# Mus musculus Psmc6, 26S proteasome regulatory subunit 10B (entries 1 to 238 of 477)

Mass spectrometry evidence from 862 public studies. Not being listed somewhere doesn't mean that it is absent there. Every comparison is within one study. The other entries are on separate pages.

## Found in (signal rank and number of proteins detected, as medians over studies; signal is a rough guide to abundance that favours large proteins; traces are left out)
  activated CD4+ T cells	#230 of 4600 (2 studies, 150 to 300)
  round spermatids	#280 of 6100 (2 studies, 270 to 300)
  B16-F10 cells	#320 of 7400 (1 study)
  cortical neurons (Mus musculus with West Nile virus)	#260 of 4800 (1 study)
  posterior presomitic mesoderm	#320 of 7400 (1 study)
  somites	#350 of 7500 (1 study)
  anterior presomitic mesoderm	#350 of 7500 (1 study)
  embryonic cerebral cortex	#330 of 6200 (2 studies, 280 to 380)
  KPK cells	#250 of 3700 (1 study)
  iKras PDAC cells	#300 of 5100 (1 study)
  pancreatic cancer organoids	#320 of 5100 (1 study)
  spermatocytes	#390 of 7000 (1 study)
  E0771 cells	#370 of 6000 (1 study)
  TtT/GF cells	#210 of 2000 (1 study)
  mini-oocytes	#380 of 6000 (1 study)
  retinal progenitor cells	#340 of 4700 (1 study)
  bEnd.3 cells	#370 of 5300 (2 studies, 360 to 380)
  lung tumor	#360 of 5000 (2 studies, 300 to 420)
  head	#390 of 5800 (1 study)
  blood myeloid cells	#400 of 6000 (1 study)
  gastruloids	#380 of 5000 (1 study)
  LM3 cells	#410 of 5800 (1 study)
  spermatogonia	#420 of 5900 (2 studies, 250 to 580)
  blood progenitor cells	#490 of 8300 (1 study)
  activated splenocytes	#380 of 5000 (1 study)
  tenocytes	#430 of 6200 (1 study)
  C2C12 cells	#430 of 6100 (2 studies, 420 to 430)
  pericytes	#390 of 5000 (1 study)
  small cell lung cancer cells	#420 of 5700 (1 study)
  lens fiber cells	#270 of 2300 (1 study)
  activated B cells	#500 of 7800 (2 studies, 440 to 550)
  Hoxb8 progenitor cells	#390 of 4800 (1 study)
  reticulocytes	#260 of 2000 (1 study)
  CLU177 cells	#370 of 4100 (1 study)
  Ba/F3 cells	#410 of 4900 (3 studies, 370 to 500)
  NSC-34 cells	#460 of 6300 (1 study)
  pluripotent stem cells	#490 of 7000 (1 study)
  cytotoxic T cells	#480 of 6600 (5 studies, 420 to 490)
  hepatoma cells	#550 of 8600 (1 study)
  neural progenitor cells	#400 of 4600 (2 studies, 340 to 470)
  Th2 cells	#510 of 7200 (2 studies, 480 to 530)
  bone marrow inflammatory monocytes	#490 of 6700 (1 study)
  lung fibroblasts	#510 of 7100 (1 study)
  muscle satellite cells	#320 of 2700 (1 study)
  primary neurons	#590 of 9200 (1 study)
  MPC3 cells	#310 of 2500 (1 study)
  B16 cells	#460 of 5600 (1 study)
  neocortex	#450 of 5100 (1 study)
  embryonic stem cells	#440 of 4900 (26 studies, middle half 380 to 600)
  fibroblasts	#510 of 6400 (2 studies, 470 to 540)
  N9 microglia	#510 of 6300 (1 study)
  NIH-3T3 cells	#420 of 4300 (9 studies, middle half 360 to 560)
  embryo head	#550 of 7400 (1 study)
  cortical neurons	#450 of 4900 (9 studies, middle half 390 to 750)
  sperm	#420 of 4200 (3 studies, 210 to 500)
  primary myoblasts	#460 of 5000 (2 studies, 440 to 480)
  CD8+ T cells	#530 of 6500 (15 studies, middle half 480 to 760)
  pancreatic islets	#500 of 5700 (6 studies, 380 to 830)
  BV-2 cells	#520 of 6000 (5 studies, 450 to 680)
  bone marrow pro/pre-B cells	#430 of 4200 (1 study)
  Pfa1 cells	#430 of 4100 (1 study)
  hematopoietic progenitor cells	#550 of 6600 (1 study)
  preosteoclasts	#510 of 5600 (1 study)
  kidney medullary cells	#440 of 4200 (1 study)
  cortical astrocytes	#430 of 3900 (2 studies, 360 to 490)
  KP-1 cells	#420 of 3600 (1 study)
  Hoxb8-derived macrophages	#500 of 5100 (2 studies, 400 to 590)
  CT26 cells	#320 of 2100 (1 study)
  fetal liver HSPCs	#430 of 3800 (1 study)
  lung adenocarcinoma cells	#530 of 5500 (1 study)
  renal proximal tubule cells	#320 of 2000 (1 study)
  NCU10K cells	#430 of 3600 (1 study)
  J774A.1 cells	#400 of 3200 (2 studies, 200 to 610)
  testis	#500 of 4800 (10 studies, middle half 390 to 730)
  reprogrammed hepatocytes	#440 of 3800 (1 study)
  blastocyst	#460 of 4200 (5 studies, 450 to 660)
  cancer-associated fibroblasts	#540 of 5500 (1 study)
  pancreatic epithelial cells	#530 of 5400 (1 study)
  C2C12 myoblasts	#300 of 1700 (1 study)
  T-cell blasts	#470 of 4100 (1 study)
  cortical thymic epithelial cells	#390 of 2900 (1 study)
  osteoclasts	#430 of 3400 (1 study)
  cardiac endothelial cells	#340 of 2100 (1 study)
  neural stem cells	#440 of 3600 (4 studies, 350 to 520)
  cultured microglia	#620 of 7000 (1 study)
  distal colon	#580 of 6000 (1 study)
  intestinal organoids	#510 of 4600 (3 studies, 490 to 520)
  BMA3.1A7 cells	#560 of 5500 (1 study)
  preCFU-E bone marrow progenitors	#500 of 4400 (1 study)
  blood basophils	#460 of 3700 (1 study)
  ML-1 cells	#630 of 7000 (1 study)
  Hoxb8-derived neutrophils	#480 of 3900 (1 study)
  LLC cells	#560 of 5500 (1 study)
  natural killer cells	#520 of 4600 (2 studies, 330 to 720)
  neuroblastoma tumor	#700 of 8200 (2 studies, 600 to 800)
  full-grown oocytes	#440 of 3200 (2 studies, 360 to 510)
  calvarial osteoblasts	#540 of 4800 (1 study)
  mast cells	#630 of 6600 (1 study)
  proximal colon	#610 of 5900 (1 study)
  lens	#440 of 3100 (2 studies, 410 to 480)
  macrophages	#600 of 5500 (2 studies, 510 to 680)
  cortico-hippocampal neurons	#500 of 3800 (1 study)
  diaphragm	#630 of 6100 (1 study)
  3T3-L1 adipocytes	#440 of 3000 (1 study)
  cardiac outflow tract	#640 of 6200 (1 study)
  ovary	#680 of 6900 (2 studies, 640 to 720)
  CD4+ T cells	#640 of 6100 (9 studies, middle half 500 to 820)
  pancreatic cancer cells	#690 of 7100 (1 study)
  embryonic fibroblasts	#570 of 4800 (26 studies, middle half 470 to 680)
  preMegE bone marrow progenitors	#540 of 4200 (1 study)
  Hepa 1-6 cells	#650 of 6100 (2 studies, 640 to 650)
  thymus	#740 of 7800 (3 studies, 370 to 760)
  MutuDC cells	#680 of 6400 (1 study)
  femur	#670 of 6200 (1 study)
  spinal cord neural stem cells	#620 of 5400 (1 study)
  bone marrow monocytes	#550 of 4100 (1 study)
  RAW264.7 cells	#530 of 3800 (6 studies, 77 to 860)
  IMG microglial cells	#760 of 7700 (2 studies, 700 to 810)
  pre-B cells	#470 of 3000 (2 studies, 320 to 620)
  dorsal root ganglion macrophages	#370 of 1900 (1 study)
  AML cells	#650 of 5600 (1 study)
  CGR8 cells	#670 of 6000 (1 study)
  rectus femoris muscle	#450 of 2700 (1 study)
  Hoxb8-FL cells	#450 of 2600 (1 study)
  mIMCD-3 cells	#630 of 5100 (2 studies, 290 to 980)
  Th17 cells	#610 of 4600 (2 studies, 390 to 820)
  tail tendon	#440 of 2300 (1 study)
  forearm bone	#720 of 6400 (1 study)
  activated T cells	#430 of 2300 (1 study)
  cultured hippocampal neurons	#600 of 4400 (1 study)
  neural retina	#720 of 6200 (2 studies, 660 to 770)
  Neuro-2a cells	#660 of 5200 (4 studies, 300 to 810)
  hippocampal graft (Homo sapiens with Mus musculus)	#800 of 7600 (1 study)
  lymph node T cells	#770 of 7000 (1 study)
  left atrium	#670 of 5300 (2 studies, 580 to 760)
  paw skin	#770 of 6900 (2 studies, 670 to 870)
  glomeruli	#920 of 9700 (1 study)
  bone marrow neutrophils	#570 of 3700 (4 studies, 350 to 1100)
  spleen T cells	#540 of 3300 (1 study)
  triceps brachii muscle	#420 of 2000 (1 study)
  induced regulatory T cells	#580 of 3800 (1 study)
  colon epithelium (Mus musculus with Citrobacter rodentium)	#750 of 6300 (1 study)
  immortalized macrophages	#560 of 3400 (2 studies, 520 to 590)
  right atrium	#710 of 5500 (2 studies, 630 to 800)
  cortical cultures (Mus musculus with Human alphaherpesvirus 1)	#620 of 4100 (1 study)
  pelvis	#760 of 6100 (1 study)
  right ventricle	#670 of 4800 (4 studies, 630 to 960)
  bone marrow-derived macrophages	#580 of 3600 (13 studies, middle half 520 to 690)
  mixed forebrain culture	#560 of 3300 (1 study)
  AML12 cells	#620 of 4100 (3 studies, 580 to 960)
  GT1-7 cells	#600 of 3700 (1 study)
  hippocampal neurons	#840 of 7300 (2 studies, 820 to 860)
  MII oocytes	#720 of 5200 (3 studies, 460 to 1100)
  spleen	#800 of 6300 (12 studies, middle half 660 to 1100)
  left ventricle	#690 of 4700 (6 studies, 340 to 1300)
  embryo	#740 of 5400 (2 studies, 400 to 1100)
  podocytes	#750 of 5500 (2 studies, 700 to 800)
  skin fibroblasts	#740 of 5400 (1 study)
  forepaw	#600 of 3500 (1 study)
  T cells	#730 of 5100 (4 studies, 670 to 1100)
  marginal zone B cells	#720 of 4900 (1 study)
  liver sinusoidal endothelial cells	#830 of 6500 (1 study)
  splenic marginal zone B cells	#720 of 4900 (1 study)
  colon epithelial cells	#710 of 4700 (5 studies, 420 to 1200)
  MH22a cells	#820 of 6300 (1 study)
  mammary tumor cells	#550 of 2800 (2 studies, 240 to 850)
  quadriceps muscle	#580 of 3100 (3 studies, 580 to 1400)
  monocytic MDSCs	#460 of 1900 (1 study)
  liver endothelial cells	#680 of 4100 (1 study)
  epididymal white adipose tissue	#730 of 4800 (5 studies, 680 to 1000)
  lymph node fibroblastic reticular cells	#560 of 2800 (1 study)
  γδT17 cells	#830 of 6100 (1 study)
  naive CD8+ T cells	#730 of 4700 (2 studies, 600 to 860)
  dorsal root ganglion	#950 of 7900 (3 studies, 910 to 1200)
  RAW264.7 cells (Mus musculus with Streptococcus suis)	#570 of 2800 (1 study)
  aortic root	#530 of 2400 (1 study)
  spleen B cells	#830 of 5900 (2 studies, 820 to 840)
  alveolar type 2 cells	#660 of 3700 (1 study)
  lung neutrophils	#690 of 4000 (2 studies, 560 to 810)
  forebrain excitatory neurons	#740 of 4700 (1 study)
  C2C12 myotubes	#660 of 3700 (4 studies, 520 to 820)
  Y1 cells	#640 of 3400 (1 study)
  muscle	#660 of 3500 (3 studies, 570 to 730)
  B cells	#870 of 6000 (3 studies, 370 to 1200)
  lung tumor-derived cells	#480 of 1800 (1 study)
  soleus muscle	#740 of 4200 (7 studies, 480 to 1600)
  J774A.1 cells (Mus musculus with Mycobacterium smegmatis)	#220 of 390 (1 study)
  Pfa1 embryonic fibroblasts	#490 of 1900 (1 study)
  naive CD4+ T cells	#670 of 3500 (4 studies, 340 to 870)
  MIN6 cells	#860 of 5600 (2 studies, 440 to 1300)
  ventral tegmental area	#650 of 3200 (1 study)
  immortalized bone marrow-derived macrophages	#770 of 4400 (5 studies, 350 to 1300)
  germinal vesicle oocytes	#710 of 3800 (2 studies, 610 to 810)
  cerebral cortex	#790 of 4500 (15 studies, middle half 660 to 940)
  hepatocytes	#730 of 3900 (5 studies, 360 to 1300)
  peritoneal mast cells	#800 of 4700 (1 study)
  LSK hematopoietic stem and progenitor cells	#460 of 1500 (1 study)
  alveolar macrophages	#740 of 4000 (1 study)
  Paneth cells	#800 of 4600 (1 study)
  Paneth cells (Mus musculus with Salmonella enterica)	#800 of 4600 (1 study)
  MEF cells	#840 of 5100 (1 study)
  pancreas	#820 of 4800 (4 studies, 550 to 1300)
  cochlea	#420 of 1300 (1 study)
  skeletal muscle	#680 of 3300 (15 studies, middle half 490 to 880)
  thoracic aorta	#1100 of 7900 (1 study)
  astrocytes	#990 of 6800 (2 studies, 500 to 1500)
  heart left ventricle	#640 of 2900 (7 studies, 340 to 790)
  peritoneal macrophages	#990 of 6800 (1 study)
  granulosa cells	#680 of 3200 (1 study)
  oocytes and preimplantation embryos	#620 of 2600 (1 study)
  leukemia stem cells	#950 of 6100 (2 studies, 830 to 1100)
  liver	#820 of 4500 (95 studies, middle half 670 to 960)
  frontal cortex	#900 of 5400 (2 studies, 740 to 1100)
  olfactory bulb	#740 of 3600 (3 studies, 490 to 1100)
  late 1-cell embryo	#900 of 5200 (2 studies, 720 to 1100)
  morula	#620 of 2400 (4 studies, 110 to 630)
  back skin	#750 of 3600 (1 study)
  cortical projection neurons	#480 of 1400 (1 study)
  colon (Mus musculus with Citrobacter rodentium)	#870 of 4700 (1 study)
  late 2-cell embryo	#910 of 5200 (2 studies, 760 to 1100)
  visceral adipose tissue	#1000 of 6300 (2 studies, 850 to 1200)
  ileum	#780 of 3800 (2 studies, 570 to 990)
  prefrontal cortex	#950 of 5600 (4 studies, 460 to 1000)
  hippocampal CA pyramidal cell layer	#780 of 3800 (1 study)
  subcutaneous white adipose tissue	#1000 of 6100 (3 studies, 810 to 1600)
  cortical cultures	#670 of 2700 (2 studies, 650 to 680)
  gastrocnemius muscle	#670 of 2700 (7 studies, 380 to 1000)
  gonadal white adipocytes	#1100 of 7600 (1 study)
  jejunum	#970 of 5400 (3 studies, 810 to 1100)
  calvaria	#890 of 4600 (1 study)
  dentate gyrus granule cell layer	#810 of 3700 (1 study)
  peritoneal exudate cells	#920 of 4700 (1 study)
  intestine	#1000 of 6000 (4 studies, 690 to 1300)
  subcutaneous adipose tissue	#1100 of 6200 (2 studies, 980 to 1100)
  RIL-175 cells	#580 of 1900 (1 study)
  muscle stem cells	#1000 of 5900 (2 studies, 560 to 1500)
  heart	#790 of 3400 (35 studies, middle half 660 to 990)
  1-cell embryo	#610 of 2000 (2 studies, 550 to 660)